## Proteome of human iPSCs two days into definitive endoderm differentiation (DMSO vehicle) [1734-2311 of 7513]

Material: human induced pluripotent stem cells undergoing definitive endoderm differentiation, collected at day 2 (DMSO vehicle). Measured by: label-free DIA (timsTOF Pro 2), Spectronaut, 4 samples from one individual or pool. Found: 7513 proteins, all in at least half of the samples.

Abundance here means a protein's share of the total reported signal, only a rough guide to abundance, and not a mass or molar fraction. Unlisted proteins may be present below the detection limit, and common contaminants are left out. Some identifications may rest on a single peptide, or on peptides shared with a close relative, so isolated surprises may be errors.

gene	share (ppm)	seen_in
ELP1	92	4/4
NDUFA11	92	4/4
CMTR1	92	4/4
NUP54	92	4/4
CYB5R2	92	4/4
H1-4	92	4/4
CDS1	92	4/4
TLE4	92	4/4
UQCRB	92	4/4
DDX10	92	4/4
STK24	92	4/4
SPTY2D1	92	4/4
COPS4	92	4/4
SBNO1	92	4/4
NOB1	92	4/4
MRPL9	92	4/4
SRPRB	92	4/4
EXOSC1	92	4/4
TTC1	92	4/4
PYCR2	92	4/4
SRSF5	92	4/4
PAPOLA	91	4/4
ESD	91	4/4
NXN	91	4/4
TFCP2	91	4/4
MINPP1	91	4/4
SUCLG1	91	4/4
NCAPG	91	4/4
SPINT1	91	4/4
MRPL45	91	4/4
NUP188	91	4/4
LIG3	91	4/4
PPM1A	91	4/4
TBCD	91	4/4
RBPJ	91	4/4
LARP4B	91	4/4
DIMT1	91	4/4
PRCP	91	4/4
FLNC	91	4/4
RTRAF	91	4/4
RBP1	91	4/4
SNX18	90	4/4
UQCR10	90	4/4
EMC3	90	4/4
ILK	90	4/4
TSN	90	4/4
CMSS1	90	4/4
ATP2B2	90	4/4
PPP1CB	90	4/4
PSME1	90	4/4
PDCD6	90	4/4
AFDN	89	4/4
PLXNA4	89	4/4
SYT2	89	2/4
METTL13	89	4/4
FKBP8	89	4/4
TPD52L2	89	4/4
PRPF3	89	4/4
MDC1	89	4/4
POLR1A	89	4/4
MESD	89	4/4
QKI	89	4/4
AKAP17A	89	4/4
SRRM1	89	4/4
SNX2	89	4/4
FDPS	89	4/4
CRK	89	4/4
ZNF638	88	4/4
POLR1D	88	4/4
SMARCD1	88	4/4
AP1G1	88	4/4
GRPEL1	88	4/4
RAD50	88	4/4
ACOT13	88	4/4
AGTRAP	88	4/4
GTF3C5	88	4/4
TEDC1	88	3/4
PIK3R4	88	4/4
GRWD1	88	4/4
IDH3A	87	4/4
DDX24	87	4/4
SRPRA	87	4/4
ARPC1A	87	4/4
WDR33	87	4/4
FKBP1A	87	4/4
NDRG3	87	4/4
RPAP3	87	4/4
PRIM1	87	4/4
TFB1M	87	4/4
NMD3	87	4/4
MPDU1	87	4/4
GALNT2	87	4/4
THUMPD1	87	4/4
EPHA7	87	4/4
FAR1	87	4/4
PRKCI	87	4/4
APIP	87	4/4
SMN1	87	4/4
ME2	87	4/4
NT5DC1	87	4/4
AKAP13	87	4/4
NOP16	87	4/4
ACOT9	86	4/4
RABIF	86	4/4
MTG1	86	4/4
NDUFV1	86	4/4
MRPL23	86	4/4
RRP1B	86	4/4
FAM98A	86	4/4
CDC73	86	4/4
AGK	86	4/4
CEBPZ	86	4/4
APMAP	86	4/4
LARS2	86	4/4
MSI1	86	4/4
SGTA	85	4/4
ILVBL	85	4/4
HAX1	85	4/4
STXBP2	85	4/4
TM9SF4	85	4/4
UTP6	85	4/4
CHCHD3	85	4/4
RMDN1	85	4/4
ZIC2	85	4/4
PPIG	85	4/4
NUMA1	85	4/4
GNL1	85	4/4
KDM3B	85	4/4
EXOC7	85	4/4
GRB2	85	4/4
GORASP2	84	4/4
SPCS3	84	4/4
CA2	84	4/4
SLBP	84	4/4
TCOF1	84	4/4
FERMT1	84	4/4
POLR1G	84	4/4
PPIL1	84	4/4
NDUFS6	84	4/4
ARHGEF7	84	4/4
GALM	84	4/4
MCTS1	84	4/4
FADS1	84	4/4
RABL6	84	4/4
SMARCC2	84	4/4
H2AX	84	4/4
CIAO1	84	4/4
GALNT1	84	4/4
RFC3	84	4/4
CDK9	83	4/4
NQO2	83	4/4
EPPK1	83	4/4
ZMYND8	83	4/4
NUFIP2	83	4/4
UMPS	83	4/4
HECTD1	83	4/4
THOP1	83	4/4
RAB21	83	4/4
CLASP1	83	4/4
RBM15	83	4/4
ADAM10	83	4/4
EXOSC7	83	4/4
SLC38A5	83	4/4
NAA50	83	4/4
SF3A2	83	4/4
IGBP1	83	4/4
CPD	83	4/4
PPP4R2	83	4/4
P3H1	83	4/4
SEC11A	83	4/4
SMARCAD1	82	4/4
DDX56	82	4/4
SMS	82	4/4
NAA10	82	4/4
PPP6R3	82	4/4
RTN4	82	4/4
HELLS	82	4/4
GTF2B	82	4/4
CWC27	82	4/4
SEC23B	82	4/4
PITHD1	82	4/4
RABL3	82	4/4
PLK1	82	4/4
YJU2	82	4/4
GNAS	82	4/4
SH3BGRL3	82	4/4
RBL2	82	4/4
POM121C	82	4/4
NEK9	81	4/4
LETM1	81	4/4
SNX6	81	4/4
MRPL39	81	4/4
DPM1	81	4/4
WDR46	81	4/4
FLOT2	81	4/4
CUL4A	81	4/4
GSS	81	4/4
ALDH16A1	81	4/4
TRIP6	81	4/4
GNL3L	81	4/4
MRRF	81	4/4
PDPR	81	4/4
ENOPH1	81	4/4
RIGI	81	4/4
CHAF1B	81	4/4
ATP5MJ	81	4/4
OGDH	81	4/4
STRN3	81	4/4
TOMM20	81	4/4
TJP2	81	4/4
GADD45GIP1	81	4/4
PRRC2A	81	4/4
SNX3	81	4/4
SENP3	80	4/4
KIF2A	80	4/4
TBC1D15	80	4/4
MTA1	80	4/4
FBXO22	80	4/4
RIOK2	80	4/4
RAI14	80	4/4
PIP4K2C	80	4/4
GATD3	80	4/4
P4HA1	80	4/4
PHF2	80	4/4
GJA1	80	4/4
FRG1	80	4/4
RAF1	80	4/4
NME4	80	4/4
CYB5R3	80	4/4
HGH1	80	4/4
JPT1	80	4/4
ARL3	80	4/4
TRAPPC6B	79	4/4
RAB5A	79	4/4
GPHN	79	4/4
GEMIN5	79	4/4
LAS1L	79	4/4
AK3	79	4/4
ABHD16A	79	4/4
ANAPC4	79	4/4
CTNNBL1	79	4/4
EXOSC5	79	4/4
PLBD2	79	4/4
CDK11B	79	4/4
EOMES	79	4/4
TMEM43	79	4/4
MRPL4	79	4/4
LLGL1	79	4/4
LIN28B	79	4/4
PPWD1	79	4/4
MTAP	79	4/4
CTDSPL2	79	4/4
SMAD2	79	4/4
NUP43	78	4/4
SNX27	78	4/4
PPP2R5D	78	4/4
TRMT10C	78	4/4
ALDH1L2	78	4/4
RHEB	78	4/4
PDCL3	78	4/4
THUMPD3	78	4/4
ALDH4A1	78	4/4
CBFB	78	4/4
PRR14L	78	4/4
CTR9	78	4/4
ARPC5	78	4/4
SDHA	78	4/4
ARPP19	78	4/4
NOP53	78	4/4
DCAF13	78	4/4
GPX8	78	4/4
COX5A	78	4/4
ARPC5L	78	4/4
HSPBP1	78	4/4
LUC7L3	78	4/4
UCHL5	78	4/4
THOC2	77	4/4
PFKFB3	77	4/4
MPG	77	4/4
TRNT1	77	4/4
CSNK1E	77	4/4
AK2	77	4/4
CRLF3	77	4/4
TRMT112	77	4/4
MED15	77	4/4
NDUFA10	77	4/4
UHRF1	77	4/4
CSTF2T	77	4/4
SRP19	77	4/4
GMPPA	77	4/4
DNTTIP2	77	4/4
PRTFDC1	77	4/4
ALG8	77	4/4
CHAMP1	77	4/4
TANGO6	77	4/4
LAMP1	77	4/4
DTL	77	4/4
NUS1	77	4/4
EMC7	77	4/4
POLR2A	77	4/4
VPS25	77	4/4
NOSIP	76	4/4
PPM1B	76	4/4
TACC3	76	4/4
ACTR1B	76	4/4
DIPK2A	76	4/4
NOS1AP	76	4/4
FAM98B	76	4/4
RBM22	76	4/4
SNX9	76	4/4
ZRANB2	76	4/4
AQR	76	4/4
ARHGEF26	76	4/4
TP53BP1	76	4/4
CDC34	76	4/4
ARRB1	76	4/4
SLC25A32	76	4/4
EHD1	76	4/4
ARAP1	76	4/4
SH3BGRL	76	4/4
SLC7A1	76	4/4
PAPSS1	76	4/4
CFDP1	76	4/4
USP15	76	4/4
SEC24A	76	4/4
ATAD3B	75	4/4
TMED7	75	4/4
CDIPT	75	4/4
LRRFIP2	75	4/4
EXOC4	75	4/4
GATAD2B	75	4/4
DNAJB11	75	4/4
FHL2	75	4/4
ARL1	75	4/4
H1-0	75	4/4
TLE3	75	4/4
THOC3	75	4/4
SLC27A5	75	4/4
UBE2O	75	4/4
TKFC	75	4/4
DHX57	75	4/4
DNAAF5	75	4/4
DKK1	75	4/4
STUB1	75	4/4
CHMP5	75	4/4
NOC3L	75	4/4
DNAJC10	75	4/4
MRPL27	75	4/4
UBE2V2	75	4/4
DUSP23	75	4/4
NAGA	75	4/4
SLC25A18	75	4/4
SDCBP	75	4/4
PTPA	74	4/4
DNAJC8	74	4/4
ZNF444	74	4/4
TSFM	74	4/4
COG4	74	4/4
TRMT6	74	4/4
NUCB1	74	4/4
GATA6	74	4/4
UBE2S	74	4/4
PSMB7	74	4/4
RTN3	74	4/4
RBM15B	74	4/4
IDH2	74	4/4
ASCC3	74	4/4
DNAJA2	74	4/4
RPF2	74	4/4
ATP6V1E1	74	4/4
GNA13	74	4/4
ZSCAN9	74	4/4
IMP3	74	4/4
MT2A	74	4/4
NUP85	74	4/4
GOSR2	74	4/4
PDS5A	73	4/4
MRPS26	73	4/4
RBM5	73	4/4
IBTK	73	4/4
GPT2	73	4/4
CLINT1	73	4/4
DARS2	73	4/4
PYM1	73	4/4
NGDN	73	4/4
ZNF593	73	4/4
CASK	73	4/4
LSM8	73	4/4
TRMT5	73	4/4
TEX10	73	4/4
ADNP	73	4/4
FTO	73	4/4
DDX27	73	4/4
MCCC2	73	4/4
RALA	72	4/4
AHCTF1	72	4/4
RAC3	72	4/4
DHX16	72	4/4
NCSTN	72	4/4
ERCC2	72	4/4
RRM2B	72	4/4
IRF2BPL	72	4/4
LYAR	72	4/4
ZPR1	72	4/4
RPS6KA1	72	4/4
MFGE8	72	4/4
SYNGR2	72	4/4
RAB34	72	4/4
SLC5A6	72	4/4
NUDT11	72	4/4
LUZP1	72	4/4
ANKHD1	72	4/4
OGFOD1	72	4/4
EMC6	72	4/4
PCYT1B	72	4/4
NCDN	72	4/4
GOLM1	72	4/4
NOL10	72	4/4
FLOT1	72	4/4
IMP4	72	4/4
MRE11	72	4/4
UBE2Z	72	4/4
BACC1	71	4/4
YARS2	71	4/4
PELO	71	4/4
AKR7A2	71	4/4
CNN1	71	4/4
CPVL	71	4/4
RBM28	71	4/4
PLCB3	71	4/4
FXR2	71	4/4
UBXN7	71	4/4
MAP2K1	71	4/4
PLOD1	71	4/4
USP39	71	4/4
BTBD1	71	4/4
H1-10	71	4/4
SPTLC1	71	4/4
PUM1	71	4/4
CDC42	71	4/4
PRRC1	71	4/4
VPS35	71	4/4
SLC38A7	71	4/4
ACTBL2	71	4/4
EEF1A2	71	4/4
MRPL58	71	4/4
DHRS7	71	4/4
AMPD2	71	4/4
SCYL1	71	4/4
EXOC1	70	4/4
SDAD1	70	4/4
FZD10	70	3/4
RPL29	70	4/4
CDH3	70	4/4
METAP1	70	4/4
LSS	70	4/4
THOC6	70	4/4
DCTN4	70	4/4
BUD31	70	4/4
CCNK	70	4/4
GOLPH3L	70	4/4
MAP7	70	4/4
PCM1	70	4/4
GGH	70	4/4
PTPN1	70	4/4
MRPS15	70	4/4
ATP6V1H	70	4/4
CWF19L2	70	4/4
SPOUT1	70	4/4
CDK5RAP3	70	4/4
APPL1	70	4/4
LSM4	70	4/4
USP19	70	4/4
HLA-C	70	4/4
ACBD3	70	4/4
TWF2	70	4/4
RNMT	69	4/4
UBE3A	69	4/4
SLC25A12	69	4/4
WBP11	69	4/4
POLR1B	69	4/4
HEXB	69	4/4
ARFGAP2	69	4/4
PCYOX1	69	4/4
ZC3H14	69	4/4
NDUFB3	69	4/4
GPALPP1	69	4/4
DNM1	69	4/4
GDI1	69	4/4
DNAJB5	69	4/4
STX7	69	4/4
PCNP	69	4/4
SLX9	69	4/4
DCXR	69	4/4
HIP1R	69	4/4
CIRBP	69	4/4
ATF7IP	69	4/4
AIDA	69	4/4
IK	69	4/4
GTF2E1	69	4/4
TTC4	69	4/4
EMD	69	4/4
NCOA5	69	4/4
RAB8B	69	4/4
USP48	69	4/4
RNF20	69	4/4
KCTD15	69	4/4
FANCI	69	4/4
UNC119B	68	4/4
CTSB	68	4/4
TMEM35B	68	4/4
COPS3	68	4/4
ERCC6L2	68	4/4
FNBP4	68	4/4
PAK4	68	4/4
DYNC1LI2	68	4/4
CENPV	68	4/4
FKBP5	68	4/4
RAD17	68	4/4
ZFR	68	4/4
AFG2A	68	4/4
DDX49	68	4/4
PDK3	68	4/4
SEPTIN10	68	4/4
ARFGAP1	68	4/4
EFL1	68	4/4
ATP6V0C	68	4/4
SELENBP1	68	4/4
CCN2	68	4/4
STAU2	67	4/4
PUM3	67	4/4
ARFGEF1	67	4/4
ALDH6A1	67	4/4
RAP1BL	67	4/4
CHTOP	67	4/4
PCMT1	67	4/4
NFYC	67	4/4
NUP35	67	4/4
CPNE3	67	4/4
UBE2E1	67	4/4
RAB8A	67	4/4
RTCA	67	4/4
CHRAC1	67	4/4
H3-3A	67	4/4
ATP6V0D1	67	4/4
PIH1D1	67	4/4
SCYL2	67	4/4
CTH	67	4/4
PALLD	67	4/4
FAM136A	67	4/4
FAF1	67	4/4
ZMYM2	67	4/4
SMAD4	67	4/4
VASP	67	4/4
CNPY3	67	4/4
PARN	67	4/4
DNAJC9	67	4/4
RNF2	67	4/4
FANCD2	67	4/4
DHX34	67	4/4
CELF2	66	4/4
POLD3	66	4/4
EPHA2	66	4/4
CHEK2	66	4/4
CIP2A	66	4/4
TCF25	66	4/4
MTX1	66	4/4
TXNDC9	66	4/4
ROMO1	66	4/4
APCS	66	4/4
CEPT1	66	4/4
PATZ1	66	4/4
APOO	66	4/4
ANXA1	66	4/4
MRPL14	66	4/4
SCRIB	66	4/4
PSME2	66	4/4
KLF16	66	4/4